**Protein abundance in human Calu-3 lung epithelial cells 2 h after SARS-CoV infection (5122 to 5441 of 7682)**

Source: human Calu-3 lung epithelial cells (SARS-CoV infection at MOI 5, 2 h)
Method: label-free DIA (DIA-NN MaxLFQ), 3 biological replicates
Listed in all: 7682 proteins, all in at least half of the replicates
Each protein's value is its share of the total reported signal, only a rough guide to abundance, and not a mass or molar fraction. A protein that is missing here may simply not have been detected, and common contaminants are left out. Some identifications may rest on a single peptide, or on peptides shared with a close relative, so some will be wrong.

Peroxisomal membrane protein 4 (PXMP4): 14 ppm; Zinc finger CCCH-type antiviral protein 1-like (ZC3HAV1L): 14 ppm; Geranylgeranyl transferase type-2 subunit beta (RABGGTB): 14 ppm; HAUS augmin-like complex subunit 5 (HAUS5): 14 ppm; Actin-related protein 5 (ACTR5): 14 ppm; Biogenesis of lysosome-related organelles complex 1 subunit 2 (BLOC1S2): 14 ppm, detected in 2 of 3; Cystatin-C (CST3): 14 ppm; Cerebellar degeneration-related protein 2 (CDR2): 14 ppm; eIF-2-alpha kinase GCN2 (EIF2AK4): 14 ppm; Ephrin-A5 (EFNA5): 14 ppm; Serine/threonine-protein phosphatase 6 regulatory subunit 2 (PPP6R2): 14 ppm; Presenilin-1 (PSEN1): 14 ppm.
Small ribosomal subunit protein bS18m (MRPS18C): 14 ppm; 3-oxoacyl-[acyl-carrier-protein] synthase, mitochondrial (OXSM): 13 ppm; GPN-loop GTPase 3 (GPN3): 13 ppm; Vasopressin V1b receptor (AVPR1B): 13 ppm; PRKR-interacting protein 1 (PRKRIP1): 13 ppm; HMG box transcription factor BBX (BBX): 13 ppm; Guanosine-3',5'-bis(diphosphate) 3'-pyrophosphohydrolase MESH1 (HDDC3): 13 ppm; SWI/SNF-related matrix-associated actin-dependent regulator of chromatin subfamily A member 2 (SMARCA2): 13 ppm; Pre-mRNA-splicing factor SLU7 (SLU7): 13 ppm; B-cell CLL/lymphoma 9-like protein (BCL9L): 13 ppm; WD repeat-containing protein 89 (WDR89): 13 ppm; Retinoid-inducible serine carboxypeptidase (SCPEP1): 13 ppm.
Filamin-binding LIM protein 1 (FBLIM1): 13 ppm; DNL-type zinc finger protein (DNLZ): 13 ppm; Coordinator of PRMT5 and differentiation stimulator (COPRS): 13 ppm; Protein SAAL1 (SAAL1): 13 ppm; Tetratricopeptide repeat protein 34 (TTC34): 13 ppm; Prominin-1 (PROM1): 13 ppm; Proton-coupled zinc antiporter SLC30A5 (SLC30A5): 13 ppm; Vang-like protein 1 (VANGL1): 13 ppm; Poly(ADP-ribose) glycohydrolase (PARG): 13 ppm; B-cell CLL/lymphoma 7 protein family member C (BCL7C): 13 ppm; Protein unc-93 homolog B1 (UNC93B1): 13 ppm; Syntaxin-17 (STX17): 13 ppm.
Serine/threonine-protein kinase 25 (STK25): 13 ppm; GPI ethanolamine phosphate transferase 3, catalytic subunit (PIGO): 13 ppm; MAD2L1-binding protein (MAD2L1BP): 13 ppm; Coiled-coil domain-containing protein 97 (CCDC97): 13 ppm; Arylamine N-acetyltransferase 1 (NAT1): 13 ppm; Ankyrin repeat domain-containing protein 13A (ANKRD13A): 13 ppm; Histone-lysine N-methyltransferase MECOM (MECOM): 13 ppm; Transcription factor 20 (TCF20): 13 ppm; AP-4 complex subunit beta-1 (AP4B1): 13 ppm; Propionyl-CoA carboxylase alpha chain, mitochondrial (PCCA): 13 ppm; Nebulette (NEBL): 13 ppm; Peroxisomal ATPase PEX6 (PEX6): 13 ppm.
TBC1 domain family member 2B (TBC1D2B): 13 ppm; Mitogen-activated protein kinase kinase kinase kinase 4 (MAP4K4): 13 ppm; Phosphatidylinositol N-acetylglucosaminyltransferase subunit P (PIGP): 13 ppm; rRNA methyltransferase 2, mitochondrial (MRM2): 13 ppm; RWD domain-containing protein 1 (RWDD1): 13 ppm; Voltage-dependent calcium channel subunit alpha-2/delta-1 (CACNA2D1): 13 ppm; Pre-mRNA-splicing factor SYF2 (SYF2): 13 ppm; Transcription initiation factor TFIID subunit 3 (TAF3): 13 ppm; Arf-GAP with Rho-GAP domain, ANK repeat and PH domain-containing protein 1 (ARAP1): 13 ppm; Thyroid peroxidase (TPO): 13 ppm, detected in 2 of 3; Nucleolar protein 4-like (NOL4L): 13 ppm; Dehydrogenase/reductase SDR family member 6 (BDH2): 13 ppm.
Methionine-R-sulfoxide reductase B2, mitochondrial (MSRB2): 13 ppm; DNA mismatch repair protein Msh3 (MSH3): 13 ppm; Ubiquitin carboxyl-terminal hydrolase 16 (USP16): 13 ppm; Mitochondrial import inner membrane translocase subunit Tim17-A (TIMM17A): 13 ppm; Transforming acidic coiled-coil-containing protein 3 (TACC3): 13 ppm; Zinc finger CCCH-type with G patch domain-containing protein (ZGPAT): 13 ppm; Distal membrane-arm assembly complex protein 2 (DMAC2): 13 ppm; Small integral membrane protein 7 (SMIM7): 13 ppm; Transcription factor Jun (JUN): 13 ppm; DNA primase small subunit (PRIM1): 13 ppm; MAP/microtubule affinity-regulating kinase 3 (MARK3): 13 ppm; Lysine-specific demethylase 5D (KDM5D): 13 ppm.
TRPM8 channel-associated factor 1 (TCAF1): 13 ppm; Cocaine esterase (CES2): 13 ppm; Serine/threonine-protein phosphatase 4 regulatory subunit 3B (PPP4R3B): 13 ppm; UbiA prenyltransferase domain-containing protein 1 (UBIAD1): 13 ppm; Optineurin (OPTN): 13 ppm; Protein phosphatase 1 regulatory subunit 3F (PPP1R3F): 13 ppm; DNA replication complex GINS protein PSF2 (GINS2): 13 ppm; ADP-ribosylation factor-related protein 1 (ARFRP1): 13 ppm; NF-kappa-B inhibitor-interacting Ras-like protein 2 (NKIRAS2): 13 ppm; E3 ubiquitin-protein ligase TRIM38 (TRIM38): 13 ppm; E3 ISG15--protein ligase HERC5 (HERC5): 13 ppm; Acyl-CoA:lysophosphatidylglycerol acyltransferase 1 (LPGAT1): 13 ppm.
Sorting nexin-7 (SNX7): 13 ppm; Tumor necrosis factor receptor superfamily member 12A (TNFRSF12A): 13 ppm; Heme A synthase COX15 (COX15): 13 ppm; Protein ecdysoneless homolog (ECD): 13 ppm; C2 domain-containing protein 5 (C2CD5): 13 ppm; All trans-polyprenyl-diphosphate synthase PDSS2 (PDSS2): 13 ppm; Methionyl-tRNA formyltransferase, mitochondrial (MTFMT): 13 ppm; Transforming growth factor-beta-induced protein ig-h3 (TGFBI): 13 ppm; Trafficking protein particle complex subunit 11 (TRAPPC11): 13 ppm; Phosphatidylinositol 4,5-bisphosphate 3-kinase catalytic subunit beta isoform (PIK3CB): 13 ppm; Dol-P-Man:Man(7)GlcNAc(2)-PP-Dol alpha-1,6-mannosyltransferase (ALG12): 13 ppm; General transcription factor IIH subunit 3 (GTF2H3): 13 ppm.
Ganglioside-induced differentiation-associated protein 1 (GDAP1): 13 ppm; Receptor expression-enhancing protein 4 (REEP4): 13 ppm; Ribonucleoside-diphosphate reductase large subunit (RRM1): 13 ppm; Transcription intermediary factor 1-alpha (TRIM24): 13 ppm; Leptin receptor gene-related protein (LEPROT): 13 ppm; Thyroid transcription factor 1-associated protein 26 (CCDC59): 13 ppm; All-trans retinoic acid-induced differentiation factor (ATRAID): 13 ppm, detected in 2 of 3; Methionine synthase reductase (MTRR): 13 ppm; Protein EFR3 homolog A (EFR3A): 13 ppm; Ribonuclease P protein subunit p25-like protein (RPP25L): 13 ppm; Zinc finger protein 609 (ZNF609): 13 ppm; Low-density lipoprotein receptor-related protein 10 (LRP10): 13 ppm.
Patatin-like phospholipase domain-containing protein 6 (PNPLA6): 13 ppm; Serine/threonine-protein kinase TAO1 (TAOK1): 13 ppm; Equilibrative nucleobase transporter 1 (SLC43A3): 13 ppm, detected in 2 of 3; NEDD4-like E3 ubiquitin-protein ligase WWP2 (WWP2): 13 ppm; DNA-directed RNA polymerase III subunit RPC3 (POLR3C): 13 ppm; Ubiquitin-associated and SH3 domain-containing protein B (UBASH3B): 13 ppm; PDZ and LIM domain protein 2 (PDLIM2): 13 ppm; G protein-coupled receptor kinase 6 (GRK6): 13 ppm; Protein arginine methyltransferase NDUFAF7, mitochondrial (NDUFAF7): 13 ppm; Serine/threonine-protein kinase RIO2 (RIOK2): 13 ppm; Integrator complex subunit 7 (INTS7): 13 ppm; Arf-GAP with Rho-GAP domain, ANK repeat and PH domain-containing protein 3 (ARAP3): 13 ppm.
Polyisoprenoid diphosphate/phosphate phosphohydrolase PLPP6 (PLPP6): 13 ppm; NF-kappa-B-activating protein (NKAP): 13 ppm; Nucleoside diphosphate kinase, mitochondrial (NME4): 13 ppm; Lysine-specific demethylase PHF2 (PHF2): 13 ppm; Zinc finger protein 579 (ZNF579): 13 ppm; Polycomb group RING finger protein 2 (PCGF2): 13 ppm; Torsin-1B (TOR1B): 13 ppm; Protein LIAT1 (LIAT1): 13 ppm; Gamma-tubulin complex component 4 (TUBGCP4): 13 ppm; Transmembrane protein 201 (TMEM201): 13 ppm; CD99 antigen (CD99): 13 ppm; N-alpha-acetyltransferase 40 (NAA40): 13 ppm.
Pre-mRNA cleavage complex 2 protein Pcf11 (PCF11): 13 ppm; Inhibin beta A chain (INHBA): 13 ppm; Protein TASOR (TASOR): 13 ppm; Receptor-type tyrosine-protein phosphatase gamma (PTPRG): 13 ppm, detected in 2 of 3; Ribitol 5-phosphate transferase FKRP (FKRP): 13 ppm; Mitochondrial ubiquitin ligase activator of NFKB 1 (MUL1): 13 ppm; Protein capicua homolog (CIC): 13 ppm; Copine-8 (CPNE8): 13 ppm; EGF domain-specific O-linked N-acetylglucosamine transferase (EOGT): 13 ppm; CXXC-type zinc finger protein 1 (CXXC1): 13 ppm; Myosin regulatory light chain 2, atrial isoform (MYL7): 13 ppm; Transport and Golgi organization protein 2 homolog (TANGO2): 13 ppm.
Pecanex-like protein 3 (PCNX3): 13 ppm; Nuclear distribution protein nudE homolog 1 (NDE1): 13 ppm; Protein ECT2 (ECT2): 13 ppm; Wings apart-like protein homolog (WAPL): 13 ppm; Trafficking protein particle complex subunit 12 (TRAPPC12): 13 ppm; Laminin subunit alpha-4 (LAMA4): 13 ppm; Lysophospholipid acyltransferase LPCAT4 (LPCAT4): 13 ppm; Palmdelphin (PALMD): 13 ppm; Transcription cofactor vestigial-like protein 1 (VGLL1): 13 ppm; Integrator complex assembly factor WDR73 (WDR73): 13 ppm; Caspase activity and apoptosis inhibitor 1 (CAAP1): 13 ppm; Insulin receptor substrate 1 (IRS1): 13 ppm.
Zinc-alpha-2-glycoprotein (AZGP1): 13 ppm; Receptor tyrosine-protein kinase erbB-3 (ERBB3): 13 ppm; Cyclin-A2 (CCNA2): 13 ppm; Proton-activated chloride channel (PACC1): 13 ppm; Merlin (NF2): 13 ppm; Putative E3 ubiquitin-protein ligase UBR7 (UBR7): 13 ppm; Lysine-specific histone demethylase 2 (KDM1B): 13 ppm; Splicing factor, suppressor of white-apricot homolog (SFSWAP): 13 ppm; BOS complex subunit NOMO1 (NOMO1): 13 ppm; Intracellular hyaluronan-binding protein 4 (HABP4): 13 ppm; Proteinase-activated receptor 2 (F2RL1): 13 ppm; Large ribosomal subunit protein bL33m (MRPL33): 13 ppm.
Oxysterol-binding protein-related protein 11 (OSBPL11): 13 ppm; Arginine-hydroxylase NDUFAF5, mitochondrial (NDUFAF5): 13 ppm; Fanconi anemia group D2 protein (FANCD2): 13 ppm; Nuclear receptor corepressor 1 (NCOR1): 13 ppm; Spindlin-1 (SPIN1): 13 ppm; Apoptotic protease-activating factor 1 (APAF1): 13 ppm; Ribosomal protein S6 kinase alpha-1 (RPS6KA1): 13 ppm; Inositol-trisphosphate 3-kinase C (ITPKC): 13 ppm; Protein C10 (C12orf57): 13 ppm; Dynamin-1 (DNM1): 13 ppm; Major centromere autoantigen B (CENPB): 13 ppm; Fibroblast growth factor receptor 4 (FGFR4): 13 ppm.
Putative ATP-dependent RNA helicase DHX57 (DHX57): 13 ppm; Vam6/Vps39-like protein (VPS39): 13 ppm; RUN domain-containing protein 1 (RUNDC1): 13 ppm; Histone chaperone ASF1A (ASF1A): 13 ppm; DnaJ homolog subfamily C member 21 (DNAJC21): 13 ppm; Maleylacetoacetate isomerase (GSTZ1): 13 ppm; Guided entry of tail-anchored proteins factor CAMLG (CAMLG): 12 ppm; Serine/threonine-protein kinase ATR (ATR): 12 ppm; Methylmalonic aciduria type A protein, mitochondrial (MMAA): 12 ppm; Zinc finger FYVE domain-containing protein 21 (ZFYVE21): 12 ppm; PiggyBac transposable element-derived protein 5 (PGBD5): 12 ppm; Interferon regulatory factor 9 (IRF9): 12 ppm.
Mitochondrial glutathione transporter SLC25A40 (SLC25A40): 12 ppm; Tumor necrosis factor receptor superfamily member 11A (TNFRSF11A): 12 ppm; Collagen alpha-1(III) chain (COL3A1): 12 ppm; Proline-rich protein 12 (PRR12): 12 ppm; Interleukin-1 receptor-associated kinase 4 (IRAK4): 12 ppm; 5-taurinomethyluridine-[tRNA] synthase subunit MTO1, mitochondrial (MTO1): 12 ppm; Nuclear factor 1 B-type (NFIB): 12 ppm; UMP-CMP kinase 2, mitochondrial (CMPK2): 12 ppm; Mitochondrial import inner membrane translocase subunit Tim29 (TIMM29): 12 ppm; General transcription factor IIH subunit 1 (GTF2H1): 12 ppm; Ankyrin repeat domain-containing protein 40 (ANKRD40): 12 ppm; Solute carrier family 38 member 10 (SLC38A10): 12 ppm.
Hyaluronan mediated motility receptor (HMMR): 12 ppm; Zinc finger protein 687 (ZNF687): 12 ppm; Inositol 1,4,5-trisphosphate receptor-interacting protein-like 2 (ITPRIPL2): 12 ppm; Angiotensinogen (AGT): 12 ppm; Peroxisomal ATPase PEX1 (PEX1): 12 ppm; Sorting nexin-15 (SNX15): 12 ppm; Nuclear factor 1 C-type (NFIC): 12 ppm; Leucine-rich repeats and immunoglobulin-like domains protein 3 (LRIG3): 12 ppm; Disks large-associated protein 3 (DLGAP3): 12 ppm; Sodium/hydrogen exchanger 7 (SLC9A7): 12 ppm; Mitoguardin 1 (MIGA1): 12 ppm; Polypeptide N-acetylgalactosaminyltransferase 10 (GALNT10): 12 ppm.
Iron-sulfur cluster co-chaperone protein HscB (HSCB): 12 ppm; Protein Hikeshi (HIKESHI): 12 ppm; Membrane-bound glycerophospholipid O-acyltransferase 2 (MBOAT2): 12 ppm; Nucleoporin NUP42 (NUP42): 12 ppm; Guanine nucleotide-binding protein subunit beta-like protein 1 (GNB1L): 12 ppm; DET1- and DDB1-associated protein 1 (DDA1): 12 ppm; Kinesin-like protein KIF22 (KIF22): 12 ppm; DNA replication complex GINS protein SLD5 (GINS4): 12 ppm; Phosphatidylinositol 4-kinase alpha (PI4KA): 12 ppm; Mitochondrial dynamics protein MIEF1 (MIEF1): 12 ppm; Pleckstrin homology domain-containing family G member 3 (PLEKHG3): 12 ppm; Trinucleotide repeat-containing gene 6B protein (TNRC6B): 12 ppm.
CDP-diacylglycerol--glycerol-3-phosphate 3-phosphatidyltransferase, mitochondrial (PGS1): 12 ppm; Rho guanine nucleotide exchange factor 5 (ARHGEF5): 12 ppm; Protein salvador homolog 1 (SAV1): 12 ppm; Membrane-bound transcription factor site-2 protease (MBTPS2): 12 ppm; Vacuolar fusion protein MON1 homolog B (MON1B): 12 ppm; Cytochrome P450 4V2 (CYP4V2): 12 ppm; Di-N-acetylchitobiase (CTBS): 12 ppm; M-phase phosphoprotein 6 (MPHOSPH6): 12 ppm; Caspase recruitment domain-containing protein 19 (CARD19): 12 ppm; WASH complex subunit 2A (WASHC2A): 12 ppm; Transcription initiation factor TFIID subunit 4 (TAF4): 12 ppm; Probable RNA/DNA demethylase ALKBH6 (ALKBH6): 12 ppm.
Exostosin-2 (EXT2): 12 ppm; DmX-like protein 2 (DMXL2): 12 ppm; Bromodomain-containing protein 1 (BRD1): 12 ppm; Lysine-specific demethylase RSBN1L (RSBN1L): 12 ppm; Protein FAM199X (FAM199X): 12 ppm; Ribonucleoside-diphosphate reductase subunit M2 B (RRM2B): 12 ppm; BEN domain-containing protein 3 (BEND3): 12 ppm; Paralemmin-3 (PALM3): 12 ppm; Protein YAE1 homolog (YAE1): 12 ppm; E3 ubiquitin-protein ligase HECTD3 (HECTD3): 12 ppm; Phosphatidate cytidylyltransferase, mitochondrial (TAMM41): 12 ppm; Proline and serine-rich protein 2 (PROSER2): 12 ppm.
Protein deacetylase HDAC6 (HDAC6): 12 ppm; Bombesin receptor-activated protein C6orf89 (C6orf89): 12 ppm; 18S rRNA aminocarboxypropyltransferase (TSR3): 12 ppm; PDZ domain-containing protein 8 (PDZD8): 12 ppm; Junction-mediating and -regulatory protein (JMY): 12 ppm; Adrenocortical dysplasia protein homolog (ACD): 12 ppm; Regulator of G-protein signaling 3 (RGS3): 12 ppm; Protein AF-17 (MLLT6): 12 ppm; H/ACA ribonucleoprotein complex subunit 3 (NOP10): 12 ppm; DmX-like protein 1 (DMXL1): 12 ppm; DBH-like monooxygenase protein 1 (MOXD1): 12 ppm; Interleukin-1 receptor-associated kinase 1 (IRAK1): 12 ppm.
Replication factor C subunit 1 (RFC1): 12 ppm; Sodium- and chloride-dependent neutral and basic amino acid transporter B(0+) (SLC6A14): 12 ppm; Ankyrin repeat and SOCS box protein 15 (ASB15): 12 ppm; Zinc transporter 6 (SLC30A6): 12 ppm; Tsukushi (TSKU): 12 ppm; High affinity cAMP-specific and IBMX-insensitive 3',5'-cyclic phosphodiesterase 8A (PDE8A): 12 ppm; Glucose-6-phosphate exchanger SLC37A4 (SLC37A4): 12 ppm; Kinesin-like protein KIF23 (KIF23): 12 ppm; Borealin (CDCA8): 12 ppm; Forkhead box protein K2 (FOXK2): 12 ppm; E3 ubiquitin-protein ligase CBL-C (CBLC): 12 ppm; Prostamide/prostaglandin F synthase (PRXL2B): 12 ppm.
Rapamycin-insensitive companion of mTOR (RICTOR): 12 ppm; Mitochondrial tRNA methylthiotransferase CDK5RAP1 (CDK5RAP1): 12 ppm; Nonsense-mediated mRNA decay factor SMG5 (SMG5): 12 ppm; Tyrosine-protein phosphatase non-receptor type substrate 1 (SIRPA): 12 ppm; Solute carrier family 66 member 3 (SLC66A3): 12 ppm; Uncharacterized protein KIAA1143 (KIAA1143): 12 ppm; NF-kappa-B inhibitor epsilon (NFKBIE): 12 ppm; Cysteine and glycine-rich protein 2 (CSRP2): 12 ppm; Nucleosome-remodeling factor subunit BPTF (BPTF): 12 ppm; Putative RNA-binding protein 15B (RBM15B): 12 ppm; Two pore channel protein 1 (TPCN1): 12 ppm; RNA polymerase I-specific transcription initiation factor RRN3 (RRN3): 12 ppm.
Peptidyl-glycine alpha-amidating monooxygenase (PAM): 12 ppm; Choline/ethanolamine transporter FLVCR1 (FLVCR1): 12 ppm; Kinetochore-associated protein DSN1 homolog (DSN1): 12 ppm; Fasciculation and elongation protein zeta-2 (FEZ2): 12 ppm; Dedicator of cytokinesis protein 6 (DOCK6): 12 ppm; 5-phosphohydroxy-L-lysine phospho-lyase (PHYKPL): 12 ppm; MHC class I polypeptide-related sequence B (MICB): 12 ppm; Adhesion G-protein coupled receptor G6 (ADGRG6): 12 ppm; Phosphatidylinositol-3,5-bisphosphate 3-phosphatase MTMR2 (MTMR2): 12 ppm; 2-oxoglutarate and iron-dependent oxygenase domain-containing protein 3 (OGFOD3): 12 ppm; Dipeptidyl peptidase 8 (DPP8): 12 ppm; NF-X1-type zinc finger protein NFXL1 (NFXL1): 12 ppm.
Elongator complex protein 5 (ELP5): 12 ppm; Zinc finger protein 592 (ZNF592): 12 ppm; Vacuolar ATPase assembly protein VMA12 (VMA12): 12 ppm; INO80 complex subunit C (INO80C): 12 ppm; Glycosyltransferase 8 domain-containing protein 1 (GLT8D1): 12 ppm; Mitochondrial amidoxime reducing component 2 (MTARC2): 12 ppm; Ubiquitin carboxyl-terminal hydrolase 40 (USP40): 12 ppm; Bcl2-associated agonist of cell death (BAD): 12 ppm; Cell adhesion molecule CEACAM6 (CEACAM6): 12 ppm; Cellular tumor antigen p53 (TP53): 12 ppm; Anoctamin-6 (ANO6): 12 ppm; Heat shock protein beta-3 (HSPB3): 12 ppm.
Neurogenic locus notch homolog protein 2 (NOTCH2): 12 ppm; Rho guanine nucleotide exchange factor 11 (ARHGEF11): 12 ppm; Sodium- and chloride-dependent glycine transporter 1 (SLC6A9): 12 ppm; Hsp90 co-chaperone Cdc37-like 1 (CDC37L1): 12 ppm; A-kinase anchor protein 17A (AKAP17A): 12 ppm; GPI ethanolamine phosphate transferase 2, catalytic subunit (PIGG): 12 ppm; Uncharacterized protein C1orf122 (C1orf122): 12 ppm; Rho guanine nucleotide exchange factor 10-like protein (ARHGEF10L): 12 ppm.